Mitochondrial dynamin GTPase (NCU01255) in Neurospora crassa [F5HC00]

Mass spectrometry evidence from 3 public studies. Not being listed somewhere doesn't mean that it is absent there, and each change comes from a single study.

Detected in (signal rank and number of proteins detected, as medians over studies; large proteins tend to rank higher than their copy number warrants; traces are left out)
mycelium | rank 1200 of 3600 (1 study)
conidia | rank 1300 of 3600 (1 study)
cultured cells | rank 1600 of 3200 (2 studies, 1500 to 1700)